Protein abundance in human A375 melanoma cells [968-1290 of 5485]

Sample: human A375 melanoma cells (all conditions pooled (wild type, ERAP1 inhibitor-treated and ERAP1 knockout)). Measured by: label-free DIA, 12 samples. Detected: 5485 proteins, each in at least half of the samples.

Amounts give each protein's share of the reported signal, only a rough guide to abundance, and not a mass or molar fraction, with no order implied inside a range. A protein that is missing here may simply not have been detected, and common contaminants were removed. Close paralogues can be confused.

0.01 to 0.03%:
Symbol,Accession,Protein name
ABCF1,Q8NE71,ATP-binding cassette sub-family F member 1
ABHD10,Q9NUJ1,"Palmitoyl-protein thioesterase ABHD10, mitochondrial"
ABRACL,Q9P1F3,Costars family protein ABRACL
ACADM,P11310,"Medium-chain specific acyl-CoA dehydrogenase, mitochondrial"
ACO1,P21399,Cytoplasmic aconitate hydratase
ACP1,P24666,Low molecular weight phosphotyrosine protein phosphatase
ACTL6A,O96019,Actin-like protein 6A
ADAR,P55265,Double-stranded RNA-specific adenosine deaminase
ADK,P55263,Adenosine kinase
AGK,Q53H12,"Acylglycerol kinase, mitochondrial"
AHCYL1,O43865,S-adenosylhomocysteine hydrolase-like protein 1
AK1,P00568,Adenylate kinase isoenzyme 1
AKR1A1,P14550,Aldo-keto reductase family 1 member A1
AKR7A2,O43488,Aflatoxin B1 aldehyde reductase member 2
ALDH16A1,Q8IZ83,Aldehyde dehydrogenase family 16 member A1
ANXA4,P09525,Annexin A4
ANXA6,P08133,Annexin A6
ANXA7,P20073,Annexin A7
AP2A1,O95782,AP-2 complex subunit alpha-1
AP2M1,Q96CW1,AP-2 complex subunit mu
ARHGAP1,Q07960,Rho GTPase-activating protein 1
ARHGEF1,Q92888,Rho guanine nucleotide exchange factor 1
ARHGEF2,Q92974,Rho guanine nucleotide exchange factor 2
ARL6IP1,Q15041,ADP-ribosylation factor-like protein 6-interacting protein 1
ARPC3,O15145,Actin-related protein 2/3 complex subunit 3
ATP5F1E/ATP5F1EP2,P56381,"ATP synthase F(1) complex subunit epsilon, mitochondrial"
ATP6V1B2,P21281,"V-type proton ATPase subunit B, brain isoform"
ATXN2L,Q8WWM7,Ataxin-2-like protein
B2M,P61769,Beta-2-microglobulin
BAX,Q07812,Apoptosis regulator BAX
BCCIP,Q9P287,BRCA2 and CDKN1A-interacting protein
BLMH,Q13867,Bleomycin hydrolase
BLVRA,P53004,Biliverdin reductase A
BZW1,Q7L1Q6,eIF5-mimic protein 2
CABP7,Q86V35,Calcium-binding protein 7
CAD,P27708,Multifunctional protein CAD
CALD1,Q05682,Caldesmon
CARHSP1,Q9Y2V2,Calcium-regulated heat-stable protein 1
CARS1,P49589,"Cysteine--tRNA ligase, cytoplasmic"
CAST,P20810,Calpastatin
CAT,P04040,Catalase
CCAR2,Q8N163,Cell cycle and apoptosis regulator protein 2
CDK1,P06493,Cyclin-dependent kinase 1
CELF1,Q92879,CUGBP Elav-like family member 1
CHD4,Q14839,Chromodomain-helicase-DNA-binding protein 4
CHMP2A,O43633,Charged multivesicular body protein 2a
CHMP4B,Q9H444,Charged multivesicular body protein 4b
CHMP5,Q9NZZ3,Charged multivesicular body protein 5
CIAPIN1,Q6FI81,Anamorsin
CIRBP,Q14011,Cold-inducible RNA-binding protein
CKAP5,Q14008,Cytoskeleton-associated protein 5
CLNS1A,P54105,Methylosome subunit pICln
CNN2,Q99439,Calponin-2
COPS7B,Q9H9Q2,COP9 signalosome complex subunit 7b
CORO1B,Q9BR76,Coronin-1B
COX6B1,P14854,Cytochrome c oxidase subunit 6B1
CPOX,P36551,"Oxygen-dependent coproporphyrinogen-III oxidase, mitochondrial"
CSDE1,O75534,Cold shock domain-containing protein E1
CSNK2A1,P68400,Casein kinase II subunit alpha
CTNNA1,P35221,Catenin alpha-1
CTSL,P07711,Procathepsin L
CUL2,Q13617,Cullin-2
CYB5R3,P00387,NADH-cytochrome b5 reductase 3
CYRIB,Q9NUQ9,CYFIP-related Rac1 interactor B
DARS2,Q6PI48,"Aspartate--tRNA ligase, mitochondrial"
DBI,P07108,Acyl-CoA-binding protein
DBN1,Q16643,Drebrin
DCPS,Q96C86,m7GpppX diphosphatase
DDX18,Q9NVP1,ATP-dependent RNA helicase DDX18
DDX46,Q7L014,Probable ATP-dependent RNA helicase DDX46
DDX54,Q8TDD1,ATP-dependent RNA helicase DDX54
DENR,O43583,Density-regulated protein
DERL1,Q9BUN8,Derlin-1
DLAT,P10515,"Dihydrolipoyllysine-residue acetyltransferase component of pyruvate dehydrogenase complex, mitochondrial"
DNAJC3,Q13217,DnaJ homolog subfamily C member 3
DNAJC8,O75937,DnaJ homolog subfamily C member 8
DNM1,Q05193,Dynamin-1
DNM1L,O00429,Dynamin-1-like protein
DPYSL2,Q16555,Dihydropyrimidinase-related protein 2
DTYMK,P23919,Thymidylate kinase
EDC4,Q6P2E9,Enhancer of mRNA-decapping protein 4
EFHD2,Q96C19,EF-hand domain-containing protein D2
EIF1B,O60739,Eukaryotic translation initiation factor 1b
EIF2AK2,P19525,"Interferon-induced, double-stranded RNA-activated protein kinase"
EIF3J,O75822,Eukaryotic translation initiation factor 3 subunit J
EIF4E,P06730,Eukaryotic translation initiation factor 4E
ELOB,Q15370,Elongin-B
EMD,P50402,Emerin
ENAH,Q8N8S7,Protein enabled homolog
ENO2,P09104,Gamma-enolase
ENSA,O43768,Alpha-endosulfine
EPB41L2,O43491,Band 4.1-like protein 2
ERO1A,Q96HE7,ERO1-like protein alpha
ERO1B,Q86YB8,ERO1-like protein beta
ERP44,Q9BS26,Endoplasmic reticulum resident protein 44
ESYT1,Q9BSJ8,Extended synaptotagmin-1
FAM120A,Q9NZB2,Constitutive coactivator of PPAR-gamma-like protein 1
FAM162A,Q96A26,Protein FAM162A
FAM3C,Q92520,Protein FAM3C
FAM98B,Q52LJ0,Protein FAM98B
FARSA,Q9Y285,Phenylalanine--tRNA ligase alpha subunit
FBXO22,Q8NEZ5,F-box only protein 22
FLNC,Q14315,Filamin-C
FNTA,P49354,Protein farnesyltransferase/geranylgeranyltransferase type-1 subunit alpha
FTSJ3,Q8IY81,pre-rRNA 2'-O-ribose RNA methyltransferase FTSJ3
GAA,P10253,Lysosomal alpha-glucosidase
GATAD2B,Q8WXI9,Transcriptional repressor p66-beta
GATD3B,A0A0B4J2D5,"Putative glutamine amidotransferase-like class 1 domain-containing protein 3B, mitochondrial"
GCN1,Q92616,Stalled ribosome sensor GCN1
GCSH,P23434,"Glycine cleavage system H protein, mitochondrial"
GEMIN5,Q8TEQ6,Gem-associated protein 5
GET3,O43681,ATPase GET3
GFPT1,Q06210,Glutamine--fructose-6-phosphate aminotransferase [isomerizing] 1
GGCT,O75223,Gamma-glutamylcyclotransferase
GGH,Q92820,Gamma-glutamyl hydrolase
GNAI2,P04899,Guanine nucleotide-binding protein G(i) subunit alpha-2
GPD2,P43304,"Glycerol-3-phosphate dehydrogenase, mitochondrial"
GRHPR,Q9UBQ7,Glyoxylate reductase/hydroxypyruvate reductase
GRPEL1,Q9HAV7,"GrpE protein homolog 1, mitochondrial"
GSAP,A4D1B5,Gamma-secretase-activating protein
GSPT1,P15170,Eukaryotic peptide chain release factor GTP-binding subunit ERF3A
GSR,P00390,"Glutathione reductase, mitochondrial"
GSTK1,Q9Y2Q3,Glutathione S-transferase kappa 1
GTPBP4,Q9BZE4,GTP-binding protein 4
HADH,Q16836,"Hydroxyacyl-coenzyme A dehydrogenase, mitochondrial"
HCFC1,P51610,Host cell factor 1
HDLBP,Q00341,Vigilin
HEATR1,Q9H583,HEAT repeat-containing protein 1
HIBADH,P31937,"3-hydroxyisobutyrate dehydrogenase, mitochondrial"
HK2,P52789,Hexokinase-2
HLA-A,P04439,"HLA class I histocompatibility antigen, A alpha chain"
HLA-C,P10321,"HLA class I histocompatibility antigen, C alpha chain"
HLA-DPB1,P04440,"HLA class II histocompatibility antigen, DP beta 1 chain"
HMGA2,P52926,High mobility group protein HMGI-C
HPRT1,P00492,Hypoxanthine-guanine phosphoribosyltransferase
IARS2,Q9NSE4,"Isoleucine--tRNA ligase, mitochondrial"
IDH3B,O43837,"Isocitrate dehydrogenase [NAD] subunit beta, mitochondrial"
IFITM2,Q01629,Interferon-induced transmembrane protein 2
IGF2BP1,Q9NZI8,Insulin-like growth factor 2 mRNA-binding protein 1
IMPA1,P29218,Inositol monophosphatase 1
ITGB1,P05556,Integrin beta-1
KPNA2,P52292,Importin subunit alpha-1
KRI1,Q8N9T8,Protein KRI1 homolog
KRR1,Q13601,KRR1 small subunit processome component homolog
KTN1,Q86UP2,Kinectin
LAMP2,P13473,Lysosome-associated membrane glycoprotein 2
LASP1,Q14847,LIM and SH3 domain protein 1
LMAN2,Q12907,Vesicular integral-membrane protein VIP36
LRRC47,Q8N1G4,Leucine-rich repeat-containing protein 47
LSM6,P62312,U6 snRNA-associated Sm-like protein LSm6
LYAR,Q9NX58,Cell growth-regulating nucleolar protein
LYPLA1,O75608,Acyl-protein thioesterase 1
MAP2K1,Q02750,Dual specificity mitogen-activated protein kinase kinase 1
MAP2K2,P36507,Dual specificity mitogen-activated protein kinase kinase 2
MAT2B,Q9NZL9,Methionine adenosyltransferase 2 subunit beta
MAVS,Q7Z434,Mitochondrial antiviral-signaling protein
MCAM,P43121,Cell surface glycoprotein MUC18
MCM3,P25205,DNA replication licensing factor MCM3
MCM6,Q14566,DNA replication licensing factor MCM6
MCM7,P33993,DNA replication licensing factor MCM7
MELTF,P08582,Melanotransferrin
METTL13,Q8N6R0,eEF1A lysine and N-terminal methyltransferase
MIA3,Q5JRA6,Transport and Golgi organization protein 1 homolog
MMS19,Q96T76,MMS19 nucleotide excision repair protein homolog
MOGS,Q13724,Mannosyl-oligosaccharide glucosidase
MRPL13,Q9BYD1,Large ribosomal subunit protein uL13m
MYG1,Q9HB07,MYG1 exonuclease
MYL12B/MYL12A,O14950,Myosin regulatory light chain 12B
MYO1E,Q12965,Unconventional myosin-Ie
MYOF,Q9NZM1,Myoferlin
NAA50,Q9GZZ1,N-alpha-acetyltransferase 50
NAE1,Q13564,NEDD8-activating enzyme E1 regulatory subunit
NAT10,Q9H0A0,RNA cytidine acetyltransferase
NDUFA13,Q9P0J0,NADH dehydrogenase [ubiquinone] 1 alpha subcomplex subunit 13
NDUFA7,O95182,NADH dehydrogenase [ubiquinone] 1 alpha subcomplex subunit 7
NDUFB10,O96000,NADH dehydrogenase [ubiquinone] 1 beta subcomplex subunit 10
NDUFB6,O95139,NADH dehydrogenase [ubiquinone] 1 beta subcomplex subunit 6
NDUFS2,O75306,"NADH dehydrogenase [ubiquinone] iron-sulfur protein 2, mitochondrial"
NDUFS3,O75489,"NADH dehydrogenase [ubiquinone] iron-sulfur protein 3, mitochondrial"
NIBAN2,Q96TA1,Protein Niban 2
NIP7,Q9Y221,60S ribosome subunit biogenesis protein NIP7 homolog
NIPSNAP1,Q9BPW8,Protein NipSnap homolog 1
NMT1,P30419,Glycylpeptide N-tetradecanoyltransferase 1
NNMT,P40261,Nicotinamide N-methyltransferase
NOC2L,Q9Y3T9,Nucleolar complex protein 2 homolog
NPEPPS,P55786,Puromycin-sensitive aminopeptidase
NSUN2,Q08J23,RNA cytosine C(5)-methyltransferase NSUN2
NUDT5,Q9UKK9,ADP-sugar pyrophosphatase
NUMA1,Q14980,Nuclear mitotic apparatus protein 1
NUP93,Q8N1F7,Nuclear pore complex protein Nup93
NUTF2,P61970,Nuclear transport factor 2
OSTC,Q9NRP0,Oligosaccharyltransferase complex subunit OSTC
PAK2,Q13177,Serine/threonine-protein kinase PAK 2
PAPSS2,O95340,Bifunctional 3'-phosphoadenosine 5'-phosphosulfate synthase 2
PFAS,O15067,Phosphoribosylformylglycinamidine synthase
PFDN4,Q9NQP4,Prefoldin subunit 4
PFKM,P08237,"ATP-dependent 6-phosphofructokinase, muscle type"
PGM1,P36871,Phosphoglucomutase-1
PIN1,Q13526,Peptidyl-prolyl cis-trans isomerase NIMA-interacting 1
PITPNA,Q00169,Phosphatidylinositol transfer protein alpha isoform
PLAA,Q9Y263,Phospholipase A-2-activating protein
PLOD1,Q02809,"Procollagen-lysine,2-oxoglutarate 5-dioxygenase 1"
PLS3,P13797,Plastin-3
PMPCA,Q10713,Mitochondrial-processing peptidase subunit alpha
PPIH,O43447,Peptidyl-prolyl cis-trans isomerase H
PPP2CA,P67775,Serine/threonine-protein phosphatase 2A catalytic subunit alpha isoform
PPP4C,P60510,Serine/threonine-protein phosphatase 4 catalytic subunit
PPP5C,P53041,Serine/threonine-protein phosphatase 5
PPT1,P50897,Palmitoyl-protein thioesterase 1
PRKAR2A,P13861,cAMP-dependent protein kinase type II-alpha regulatory subunit
PRMT5,O14744,Protein arginine N-methyltransferase 5
PRPF4,O43172,U4/U6 small nuclear ribonucleoprotein Prp4
PSMD14,O00487,26S proteasome non-ATPase regulatory subunit 14
PSPC1,Q8WXF1,Paraspeckle component 1
PSPH,P78330,Phosphoserine phosphatase
PTBP2,Q9UKA9,Polypyrimidine tract-binding protein 2
PTPA,Q15257,Serine/threonine-protein phosphatase 2A activator
PURA,Q00577,Transcriptional activator protein Pur-alpha
PUS7L,Q9H0K6,Pseudouridylate synthase PUS7L
QKI,Q96PU8,KH domain-containing RNA-binding protein QKI
RAB1B,Q9H0U4,Ras-related protein Rab-1B
RAB2A,P61019,Ras-related protein Rab-2A
RAB5A,P20339,Ras-related protein Rab-5A
RAB6A,P20340,Ras-related protein Rab-6A
RANBP2,P49792,E3 SUMO-protein ligase RanBP2
RANGAP1,P46060,Ran GTPase-activating protein 1
RBM12,Q9NTZ6,RNA-binding protein 12
RBM28,Q9NW13,RNA-binding protein 28
RO60,P10155,RNA-binding protein RO60
ROMO1,P60602,Reactive oxygen species modulator 1
RPA1,P27694,Replication protein A 70 kDa DNA-binding subunit
RPA3,P35244,Replication protein A 14 kDa subunit
RPL7L1,Q6DKI1,Ribosomal protein uL30-like
RPRD1B,Q9NQG5,Regulation of nuclear pre-mRNA domain-containing protein 1B
RPS6KA3,P51812,Ribosomal protein S6 kinase alpha-3
RRS1,Q15050,Ribosome biogenesis regulatory protein homolog
S100A1,P23297,Protein S100-A1
SAE1,Q9UBE0,SUMO-activating enzyme subunit 1
SAFB2,Q14151,Scaffold attachment factor B2
SAMM50,Q9Y512,Sorting and assembly machinery component 50 homolog
SARS1,P49591,"Serine--tRNA ligase, cytoplasmic"
SBDS,Q9Y3A5,Ribosome maturation protein SBDS
SCP2,P22307,Sterol carrier protein 2
SDHA,P31040,"Succinate dehydrogenase [ubiquinone] flavoprotein subunit, mitochondrial"
SEC61G,P60059,Protein transport protein Sec61 subunit gamma
SF3A2,Q15428,Splicing factor 3A subunit 2
SFXN3,Q9BWM7,Sideroflexin-3
SIPA1,Q96FS4,Signal-induced proliferation-associated protein 1
SLC16A1,P53985,Monocarboxylate transporter 1
SLC25A13,Q9UJS0,"Electrogenic aspartate/glutamate antiporter SLC25A13, mitochondrial"
SLC25A22,Q9H936,Mitochondrial glutamate carrier 1
SLC25A4,P12235,ADP/ATP translocase 1
SLC2A1,P11166,"Solute carrier family 2, facilitated glucose transporter member 1"
SLC7A5,Q01650,Large neutral amino acids transporter small subunit 1
SLTM,Q9NWH9,SAFB-like transcription modulator
SNRNP200,O75643,U5 small nuclear ribonucleoprotein 200 kDa helicase
SNRPC,P09234,U1 small nuclear ribonucleoprotein C
SNX1,Q13596,Sorting nexin-1
SNX2,O60749,Sorting nexin-2
SNX3,O60493,Sorting nexin-3
SNX5,Q9Y5X3,Sorting nexin-5
SORD,Q00796,Sorbitol dehydrogenase
SPARC,P09486,SPARC
SPATS2L,Q9NUQ6,SPATS2-like protein
SQSTM1,Q13501,Sequestosome-1
SRP72,O76094,Signal recognition particle subunit SRP72
SRPRA,P08240,Signal recognition particle receptor subunit alpha
SRPRB,Q9Y5M8,Signal recognition particle receptor subunit beta
SRSF5,Q13243,Serine/arginine-rich splicing factor 5
SRSF9,Q13242,Serine/arginine-rich splicing factor 9
SSR1,P43307,Translocon-associated protein subunit alpha
STK26,Q9P289,Serine/threonine-protein kinase 26
TCEA1,P23193,Transcription elongation factor A protein 1
TES,Q9UGI8,Testin
TFAM,Q00059,"Transcription factor A, mitochondrial"
TFRC,P02786,Transferrin receptor protein 1
TIMM50,Q3ZCQ8,Mitochondrial import inner membrane translocase subunit TIM50
TIPRL,O75663,TIP41-like protein
TM9SF3,Q9HD45,Transmembrane 9 superfamily member 3
TMCO1,Q9UM00,Calcium load-activated calcium channel
TMED2,Q15363,Transmembrane emp24 domain-containing protein 2
TMED4,Q7Z7H5,Transmembrane emp24 domain-containing protein 4
TMED7,Q9Y3B3,Transmembrane emp24 domain-containing protein 7
TMOD3,Q9NYL9,Tropomodulin-3
TMT1B,Q6UX53,Thiol S-methyltransferase TMT1B
TMX1,Q9H3N1,Thioredoxin-related transmembrane protein 1
TOMM34,Q15785,Mitochondrial import receptor subunit TOM34
TOMM7,Q9P0U1,Mitochondrial import receptor subunit TOM7 homolog
TOMM70,O94826,Mitochondrial import receptor subunit TOM70
TP53BP1,Q12888,TP53-binding protein 1
TRIM25,Q14258,E3 ubiquitin/ISG15 ligase TRIM25
TRIR,Q9BQ61,Telomerase RNA component interacting RNase
TRMT10C,Q7L0Y3,tRNA methyltransferase 10 homolog C
TRMT112,Q9UI30,Multifunctional methyltransferase subunit TRM112-like protein
TSFM,P43897,"Elongation factor Ts, mitochondrial"
TSPAN13,O95857,Tetraspanin-13
TXNL1,O43396,Thioredoxin-like protein 1
UBA2,Q9UBT2,SUMO-activating enzyme subunit 2
UCHL5,Q9Y5K5,Ubiquitin carboxyl-terminal hydrolase isozyme L5
UFM1,P61960,Ubiquitin-fold modifier 1
UGGT1,Q9NYU2,UDP-glucose:glycoprotein glucosyltransferase 1
UGP2,Q16851,UTP--glucose-1-phosphate uridylyltransferase
UMPS,P11172,Uridine 5'-monophosphate synthase
UQCR10,Q9UDW1,Cytochrome b-c1 complex subunit 9
UQCRB,P14927,Cytochrome b-c1 complex subunit 7
UQCRFS1,P47985,"Cytochrome b-c1 complex subunit Rieske, mitochondrial"
UQCRH,P07919,"Cytochrome b-c1 complex subunit 6, mitochondrial"
UQCRQ,O14949,Cytochrome b-c1 complex subunit 8
USO1,O60763,General vesicular transport factor p115
USP10,Q14694,Ubiquitin carboxyl-terminal hydrolase 10
USP14,P54578,Ubiquitin carboxyl-terminal hydrolase 14
USP7,Q93009,Ubiquitin carboxyl-terminal hydrolase 7
UTP18,Q9Y5J1,U3 small nucleolar RNA-associated protein 18 homolog
VAMP3,Q15836,Vesicle-associated membrane protein 3
VASP,P50552,Vasodilator-stimulated phosphoprotein
VCL,P18206,Vinculin
VPS26A,O75436,Vacuolar protein sorting-associated protein 26A
VPS29,Q9UBQ0,Vacuolar protein sorting-associated protein 29
WBP11,Q9Y2W2,WW domain-binding protein 11
WDR43,Q15061,WD repeat-containing protein 43
XPNPEP1,Q9NQW7,Xaa-Pro aminopeptidase 1
YTHDF2,Q9Y5A9,YTH domain-containing family protein 2
ZMPSTE24,O75844,CAAX prenyl protease 1 homolog